**Protein composition of adult zebrafish liver, wild-type and sec31a hypomorphic mutant fish pooled (rows 1–348 of 5230)**

Livers were dissected from adult zebrafish and their proteins measured by data-independent acquisition mass spectrometry. The fish were either wild type or homozygous for a gene-trap allele that reduces Sec31a, an outer-coat component of the COPII vesicles that carry cargo from the endoplasmic reticulum to the Golgi. Adult mutants develop glycogen accumulation in the liver. Both genotypes are combined here to give a general picture of the adult liver proteome.

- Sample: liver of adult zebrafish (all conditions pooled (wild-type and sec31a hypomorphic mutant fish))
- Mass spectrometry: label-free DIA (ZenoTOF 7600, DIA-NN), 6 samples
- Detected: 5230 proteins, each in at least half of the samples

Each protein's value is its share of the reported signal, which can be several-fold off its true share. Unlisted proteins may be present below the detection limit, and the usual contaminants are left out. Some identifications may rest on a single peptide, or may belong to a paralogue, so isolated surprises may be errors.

Gene	Description	Abundance (%)
hbaa1	Hemoglobin subunit alpha	1
ba1	Hemoglobin subunit beta-1	0.97
zgc:112234/hist2h2l	Histone H2B 1/2	0.95
fabp10a	Fatty acid-binding protein 10-A, liver basic	0.87
aldob	Fructose-bisphosphate aldolase B	0.86
eef1a	Elongation factor 1-alpha	0.81
glud1b	glutamate dehydrogenase [NAD(P)(+)]	0.77
bhmt	Betaine--homocysteine S-methyltransferase 1	0.69
actbb/actba	Actin, cytoplasmic 2	0.62
mat1a	S-adenosylmethionine synthase	0.52
atp5fa1	ATP synthase subunit alpha	0.52
pck2	phosphoenolpyruvate carboxykinase (GTP)	0.51
apoa1b	Apolipoprotein A-Ib	0.51
MDH1		0.5
gstr	Glutathione S-transferase rho	0.5
si:ch1073-159d7.2	Histone H4	0.49
atp5f1b	ATP synthase subunit beta	0.49
adh8a	Alcohol dehydrogenase 8a	0.45
h2az2a	Histone H2A.V	0.45
prdx2	Peroxiredoxin-1	0.44
psmb3		0.43
ENO1		0.43
agxt		0.41
gapdh	Glyceraldehyde-3-phosphate dehydrogenase	0.39
gsta.1	glutathione transferase	0.38
ppib	Peptidyl-prolyl cis-trans isomerase	0.38
mgst1.2	Microsomal glutathione S-transferase 1	0.36
rpsa	Small ribosomal subunit protein uS2	0.36
zgc:113984/h3f3a	Histone H3.2	0.35
gstt1a	glutathione transferase	0.35
cat	Catalase	0.35
nme2b.2	Nucleoside diphosphate kinase	0.35
zgc:110425	Histone H1	0.35
aldh1l1	10-formyltetrahydrofolate dehydrogenase	0.34
rpl10a	Large ribosomal subunit protein uL1	0.34
eef2b	Elongation factor 2b	0.33
apoa2	Apolipoprotein A-II	0.33
rpl35a	Large ribosomal subunit protein eL33	0.33
ldhba	L-lactate dehydrogenase B-A chain	0.33
hspa5	Endoplasmic reticulum chaperone BIP	0.33
rpl34	Large ribosomal subunit protein eL34	0.32
rps3a	Small ribosomal subunit protein eS1	0.31
rpl11	Large ribosomal subunit protein uL5	0.3
rpl4	Ribosomal protein L4	0.3
krt18	Keratin, type I cytoskeletal 18	0.3
ppiab	Peptidyl-prolyl cis-trans isomerase	0.29
rps14	Small ribosomal subunit protein uS11	0.29
pklr	Pyruvate kinase	0.29
cox4i1	Cytochrome c oxidase subunit 4	0.29
h1-0	H1.0 linker histone	0.29
hspe1	10 kDa heat shock protein, mitochondrial	0.28
aldh2.1	aldehyde dehydrogenase (NAD(+))	0.28
rps4x	Small ribosomal subunit protein eS4	0.28
rps15a	Small ribosomal subunit protein uS8	0.28
agmat	Agmatinase, mitochondrial	0.27
oxct1b	Succinyl-CoA:3-ketoacid-coenzyme A transferase	0.27
haao	3-hydroxyanthranilate 3,4-dioxygenase	0.27
rps28	Small ribosomal subunit protein eS28	0.27
slc25a5	ADP/ATP translocase	0.27
fbp1b	Fructose-1,6-bisphosphatase 1	0.27
grhprb	Glyoxylate reductase/hydroxypyruvate reductase	0.27
rpl31	Large ribosomal subunit protein eL31	0.27
rps12	40S ribosomal protein S12	0.26
rplp2b	Large ribosomal subunit protein P2	0.26
rpl13	Large ribosomal subunit protein eL13	0.26
rps18	Small ribosomal subunit protein uS13	0.26
rpl7a	60S ribosomal protein L7a	0.26
ahcy	adenosylhomocysteinase	0.26
krt8	Keratin, type II cytoskeletal 8	0.26
dbi	Acyl-CoA-binding protein	0.26
dhrs11b.2	Dehydrogenase/reductase SDR family member 11	0.25
fah	Fumarylacetoacetase	0.25
suclg2	Succinate--CoA ligase [GDP-forming] subunit beta, mitochondrial	0.25
sord	Sorbitol dehydrogenase	0.25
acadm	Medium-chain specific acyl-CoA dehydrogenase, mitochondrial	0.25
acat1	Acetyl-CoA acetyltransferase, mitochondrial	0.25
nme4	Nucleoside diphosphate kinase	0.25
rps20	Small ribosomal subunit protein uS10	0.24
aldh6a1	Methylmalonate-semialdehyde/malonate-semialdehyde dehydrogenase [acylating], mitochondrial	0.23
pcxa	Pyruvate carboxylase	0.23
rps25	Small ribosomal subunit protein eS25	0.23
acaa1	3-ketoacyl-CoA thiolase, peroxisomal	0.23
rpl12	Large ribosomal subunit protein uL11	0.23
si:ch211-5k11.8	Hemoglobin subunit alpha	0.23
rps13	Small ribosomal subunit protein uS15	0.23
smarcad1a	SWI/SNF-related matrix-associated actin-dependent regulator of chromatin subfamily A containing DEAD/H box 1A	0.23
rpl8	Large ribosomal subunit protein uL2	0.23
rps6	40S ribosomal protein S6	0.22
pcbd		0.22
rpl17	Large ribosomal subunit protein uL22	0.22
pah	Phenylalanine-4-hydroxylase	0.22
rpl23	Large ribosomal subunit protein uL14	0.22
rps11	Small ribosomal subunit protein uS17	0.22
pdia3	Protein disulfide-isomerase	0.21
fkbp11	peptidylprolyl isomerase	0.21
rpl22	Large ribosomal subunit protein eL22	0.21
rpl18a	Large ribosomal subunit protein eL20	0.21
rpl6	Large ribosomal subunit protein eL6	0.21
slc2a2	Glucose transporter 2	0.21
tubb4b	Tubulin beta chain	0.21
cyp2ad2	Cytochrome P450	0.2
pgm1	Phosphoglucomutase-1	0.2
rpl27	Large ribosomal subunit protein eL27	0.2
aldh4a1	Delta-1-pyrroline-5-carboxylate dehydrogenase, mitochondrial	0.2
ugt1ab	glucuronosyltransferase	0.19
rcn3	Reticulocalbin 3, EF-hand calcium-binding domain	0.19
scarb2b	Lysosome membrane protein 2 isoform X1	0.19
ssr1	Translocon-associated protein subunit alpha	0.19
hsp90ab1	Heat shock protein HSP 90-beta	0.19
atp5mf	ATP synthase membrane subunit f	0.19
h2ax	Histone H2AX	0.19
rps16	Small ribosomal subunit protein uS9	0.19
gcat	2-amino-3-ketobutyrate coenzyme A ligase, mitochondrial	0.19
cox5b2	Cytochrome c oxidase subunit 5B, mitochondrial	0.18
rps9	Small ribosomal subunit protein uS4	0.18
rpl26	Ribosomal protein L26	0.18
rps8	Small ribosomal subunit protein eS8	0.18
aoc2	Amine oxidase	0.18
atp5l	ATP synthase subunit g	0.18
ugp2a	UTP--glucose-1-phosphate uridylyltransferase	0.18
nme2b.1	Nucleoside diphosphate kinase	0.18
pgk1	Phosphoglycerate kinase	0.18
hspd1	60 kDa heat shock protein, mitochondrial	0.17
uox	Uricase	0.17
ldhbb	L-lactate dehydrogenase B-B chain	0.17
ywhaba	14-3-3 protein beta/alpha-A	0.17
TKT		0.17
ssr4	Translocon-associated protein subunit delta	0.17
hpda	4-hydroxyphenylpyruvate dioxygenase	0.17
hdlbpa	Vigilin	0.17
rps10	Ribosomal protein S10	0.17
hadhb	Trifunctional enzyme subunit beta, mitochondrial	0.16
rps3	DNA-(apurinic or apyrimidinic site) lyase	0.16
gpx1a	Glutathione peroxidase	0.16
acta2	Actin alpha 2, smooth muscle	0.16
rida	2-iminobutanoate/2-iminopropanoate deaminase	0.16
rpl10	Large ribosomal subunit protein uL16	0.16
rpl28	Large ribosomal subunit protein eL28	0.16
hspa8	Heat shock cognate 71 kDa protein	0.16
prdx6	Peroxiredoxin-6	0.16
gamt	Guanidinoacetate N-methyltransferase	0.16
rpl15	Ribosomal protein L15	0.16
rpl23a	Large ribosomal subunit protein uL23	0.16
scp2a	Sterol carrier protein 2	0.16
cdk9	Cyclin-dependent kinase 9	0.16
atp5po	ATP synthase peripheral stalk subunit OSCP, mitochondrial	0.15
mdh2	Malate dehydrogenase	0.15
rps2	Small ribosomal subunit protein uS5	0.15
ddah1	N(G),N(G)-dimethylarginine dimethylaminohydrolase 1	0.15
rpl9	Large ribosomal subunit protein uL6	0.15
ppiaa	Peptidyl-prolyl cis-trans isomerase	0.15
eif5a	Eukaryotic translation initiation factor 5A-1	0.15
hsdl2	Hydroxysteroid dehydrogenase-like protein 2	0.15
dmgdh		0.15
cyb5a	Cytochrome b5	0.15
rps19	Small ribosomal subunit protein eS19	0.15
ces2b	Uncharacterized protein ces2b	0.15
fau		0.15
hsp90b1	Endoplasmin	0.14
mthfd1b	C-1-tetrahydrofolate synthase, cytoplasmic	0.14
rplp1	Large ribosomal subunit protein P1	0.14
mt-co2	Cytochrome c oxidase subunit 2	0.14
rpl7	Large ribosomal subunit protein uL30	0.14
atp5pf	ATP synthase-coupling factor 6, mitochondrial	0.14
khdrbs1a	KH domain-containing, RNA-binding, signal transduction-associated protein 1	0.14
ckba	creatine kinase	0.14
rplp0	Large ribosomal subunit protein uL10	0.14
histh1l1	Histone H1	0.14
shmt2	glycine hydroxymethyltransferase	0.14
gstz1	Maleylacetoacetate isomerase	0.14
agxta	Alanine--glyoxylate aminotransferase	0.14
gnmt	Glycine N-methyltransferase	0.14
rpl13a	Large ribosomal subunit protein uL13	0.14
pygl	Alpha-1,4 glucan phosphorylase	0.14
rpl3	Large ribosomal subunit protein uL3	0.13
cai		0.13
snd1	Staphylococcal nuclease domain-containing protein	0.13
hgd	Homogentisate 1,2-dioxygenase	0.13
ftcd	Formimidoyltransferase-cyclodeaminase	0.13
npm1		0.13
rps7	Small ribosomal subunit protein eS7	0.13
dpyd	Dihydropyrimidine dehydrogenase [NADP(+)]	0.13
ncl	Nucleolin	0.13
eef1da	Eukaryotic translation elongation factor 1 delta a (Guanine nucleotide exchange protein) isoform X6	0.13
cox6c	Cytochrome c oxidase subunit 6C	0.13
rpl32	60S ribosomal protein L32	0.13
etfa	Electron transfer flavoprotein subunit alpha	0.13
ivd	Isovaleryl-CoA dehydrogenase, mitochondrial	0.13
acsf2	Medium-chain acyl-CoA ligase ACSF2, mitochondrial	0.13
rpl18	Ribosomal protein L18	0.13
phyhd1	Phytanoyl-CoA dioxygenase domain-containing protein 1	0.13
txnb	Thioredoxin	0.12
acaa2	3-ketoacyl-CoA thiolase, mitochondrial	0.12
gnb2l1	Small ribosomal subunit protein RACK1	0.12
tfa	Serotransferrin	0.12
shmt1	Serine hydroxymethyltransferase	0.12
rpn2	Dolichyl-diphosphooligosaccharide--protein glycosyltransferase subunit 2	0.12
aldh9a1a	4-trimethylaminobutyraldehyde dehydrogenase A	0.12
phb	Prohibitin	0.12
calm1a	Calmodulin	0.12
uqcrq	Cytochrome b-c1 complex subunit 8	0.12
ugt2b6	UDP-glucuronosyltransferase	0.12
tpi1b	Triosephosphate isomerase B	0.12
ndufa4a	Cytochrome c oxidase subunit NDUFA4	0.12
got2a	Aspartate aminotransferase, mitochondrial	0.12
ak2	Adenylate kinase 2, mitochondrial	0.11
slc27a2a	long-chain-fatty-acid--CoA ligase	0.11
atp5pd	ATP synthase subunit d, mitochondrial	0.11
etfb	Electron transfer flavoprotein subunit beta	0.11
hadh	Hydroxyacyl-coenzyme A dehydrogenase, mitochondrial	0.11
got1	Aspartate aminotransferase	0.11
gdi2	Rab GDP dissociation inhibitor	0.11
ran	GTP-binding nuclear protein Ran	0.11
amt	Aminomethyltransferase	0.11
rpl14	Large ribosomal subunit protein eL14	0.11
hadhab	Trifunctional enzyme subunit alpha, mitochondrial	0.11
apoa1a	Apolipoprotein A-Ia	0.11
cmbl	Carboxymethylenebutenolidase homolog	0.11
dpys	Dihydropyrimidinase	0.11
htatip2	Protein HTATIP2	0.11
TXN		0.11
prdx4	thioredoxin-dependent peroxiredoxin	0.11
eef1b2	Elongation factor 1-beta	0.11
adk		0.11
cyp2p9	Cytochrome P450 2P9	0.11
tmsb4x	Thymosin beta	0.1
rpl5b	Large ribosomal subunit protein uL18	0.1
taldo1	Transaldolase	0.1
wu:fi35e06		0.1
decr1	2,4-dienoyl-CoA reductase [(3E)-enoyl-CoA-producing], mitochondrial	0.1
aldh1a2	Retinal dehydrogenase 2	0.1
snu13a	NHP2-like protein 1	0.1
cox5ab	Cytochrome c oxidase subunit 5A, mitochondrial	0.1
pa2g4b	Proliferation-associated 2G4, b	0.1
rbp2a	Cellular retinol-binding protein type II	0.099
Ubi-p63E		0.099
eef1g	Elongation factor 1-gamma	0.099
gstp1		0.098
dlst	Dihydrolipoyllysine-residue succinyltransferase component of 2-oxoglutarate dehydrogenase complex, mitochondrial	0.096
hpd	4-hydroxyphenylpyruvate dioxygenase	0.096
chdh	Choline dehydrogenase	0.096
apoc1	Apolipoprotein C-I	0.095
myl6	Myosin light polypeptide 6 isoform X2	0.095
hal	Histidine ammonia-lyase	0.095
suclg1	Succinate--CoA ligase [ADP/GDP-forming] subunit alpha, mitochondrial	0.093
cth	Cystathionine gamma-lyase	0.092
cahz	Carbonic anhydrase	0.092
zgc:101129	Zgc:101129	0.091
zgc:162944	Uncharacterized protein LOC569993	0.091
sardh	Sarcosine dehydrogenase, mitochondrial	0.091
uqcrc1	Mitochondrial-processing peptidase subunit beta	0.091
rpl24	Large ribosomal subunit protein eL24	0.09
pls3	Plastin-3	0.09
a1cf	APOBEC1 complementation factor	0.09
prdx1	Peroxiredoxin-1	0.089
tpt1	Translationally-controlled tumor protein homolog	0.089
rps27.1	40S ribosomal protein S27	0.089
rps15	40S ribosomal protein S15	0.089
rpl21	Large ribosomal subunit protein eL21	0.088
ddost	Dolichyl-diphosphooligosaccharide--protein glycosyltransferase 48 kDa subunit	0.088
uqcrb	Cytochrome b-c1 complex subunit 7	0.087
pgam1a	Phosphoglycerate mutase	0.087
dhrs4	Dehydrogenase/reductase (SDR family) member 4	0.087
gpd1b	Glycerol-3-phosphate dehydrogenase [NAD(+)]	0.086
anxa4	Annexin	0.085
fh	Fumarate hydratase, mitochondrial	0.085
ADH3		0.084
rpl27a	Large ribosomal subunit protein uL15	0.084
rps26	40S ribosomal protein S26	0.084
gstm.3	glutathione transferase	0.083
rps27l	40S ribosomal protein S27	0.083
aldh8a1	2-aminomuconic semialdehyde dehydrogenase	0.083
eci1	Enoyl-CoA delta isomerase 1, mitochondrial	0.082
vdac2	Non-selective voltage-gated ion channel VDAC2	0.082
agl		0.081
calr3a	Calreticulin	0.081
acbd7	Acbd7 protein	0.081
zgc:64106	Zgc:64106	0.081
si:ch211-114n24.6	Tubulin alpha chain	0.08
nqo1	NAD(P)H dehydrogenase [quinone] 1	0.08
allc	Allantoicase	0.08
zgc:92161	Uncharacterized protein LOC447817	0.08
sec61b	Protein transport protein Sec61 subunit beta	0.079
rps21	Small ribosomal subunit protein eS21	0.079
rpl39	Large ribosomal subunit protein eL39	0.078
gatd3	Glutamine amidotransferase-like class 1 domain-containing protein 3, mitochondrial	0.077
fahd2a	Fumarylacetoacetate hydrolase domain-containing protein 2A isoform X2	0.077
mb	Myoglobin	0.077
mgst2	Microsomal glutathione S-transferase 2	0.077
icn	Protein S100	0.077
hint1	Histidine triad nucleotide-binding protein 1	0.076
hsd17b10	3-hydroxyacyl-CoA dehydrogenase type-2	0.076
sod1	Superoxide dismutase [Cu-Zn]	0.076
zgc:86794	Uncharacterized protein LOC550490	0.075
spcs3	Signal peptidase complex subunit 3	0.075
pcxb	Pyruvate carboxylase	0.075
echs1	Enoyl-CoA hydratase, mitochondrial	0.075
aco1	Cytoplasmic aconitate hydratase	0.074
selenbp1	Methanethiol oxidase	0.074
aco2	Aconitate hydratase, mitochondrial	0.074
adh8b	Alcohol dehydrogenase 8b	0.074
ckmt1	Creatine kinase U-type, mitochondrial	0.073
LOC797311		0.073
atp1a1		0.072
atox1	Copper transport protein ATOX1	0.072
tuba8l2	Tubulin alpha chain	0.072
cbsb	Cystathionine beta-synthase	0.072
actn4	Alpha-actinin-4 isoform X2	0.072
fmo5	Flavin-containing monooxygenase	0.072
CFL2		0.072
cirbpb	Cold inducible RNA binding protein b isoform 1	0.072
fabp7a	Brain-type fatty acid-binding protein	0.071
c1qbp	Complement component 1 Q subcomponent-binding protein, mitochondrial	0.071
atp5if1b	ATPase inhibitor B, mitochondrial	0.071
gstm.1	glutathione transferase	0.071
pmt	phosphoethanolamine N-methyltransferase	0.071
hprt1	Hypoxanthine phosphoribosyltransferase	0.071
acadl	Long-chain specific acyl-CoA dehydrogenase, mitochondrial	0.07
atp5f1c	ATP synthase subunit gamma	0.07
sult2st2	Sulfotransferase	0.07
ttc36	Tetratricopeptide repeat protein 36	0.07
tpm3	Tropomyosin 3	0.07
prdx3	Thioredoxin-dependent peroxide reductase, mitochondrial	0.069
glud1a	Glutamate dehydrogenase 1, mitochondrial	0.069
acmsd	2-amino-3-carboxymuconate-6-semialdehyde decarboxylase	0.069
ALDH2		0.069
fkbp1aa	peptidylprolyl isomerase	0.069
ezra	Ezrin a	0.069
kynu	Kynureninase	0.068
serbp1a	SERPINE1 mRNA-binding protein 1 isoform X1	0.068
SET		0.067
HMGB1		0.067
hadhaa	Trifunctional enzyme subunit alpha, mitochondrial	0.067
anp32a	Acidic leucine-rich nuclear phosphoprotein 32 family member A	0.067
ak4	Adenylate kinase 4, mitochondrial	0.066
atp5pb	ATP synthase subunit b	0.066
crata	Carnitine O-acetyltransferase	0.065
sars1	Serine--tRNA ligase, cytoplasmic	0.065
pon3.1	Paraoxonase	0.065
akr1a1a	Aldo-keto reductase family 1 member A1-A	0.064
park7	Parkinson disease protein 7 homolog	0.064
rdh1	Retinol dehydrogenase 1	0.064
ywhabb	14-3-3 protein beta/alpha-B	0.064
rps23	Small ribosomal subunit protein uS12	0.064
pgi-1		0.064
upb1	Beta-ureidopropionase	0.064
rpl19	Large ribosomal subunit protein eL19	0.064
hspa9	Stress-70 protein, mitochondrial	0.064

Hemoglobin chains rank highest, reflecting blood retained in the liver tissue. Among the next most abundant are typical hepatocyte proteins: liver fatty-acid-binding protein Fabp10a, aldolase B, betaine-homocysteine methyltransferase, methionine adenosyltransferase, mitochondrial PEPCK, alanine-glyoxylate aminotransferase and secreted apolipoproteins A-I and A-II. Values are each protein's share of the total measured intensity, not absolute amounts. Because wild-type and mutant livers are pooled, levels of proteins that differ between genotypes represent an average of the two.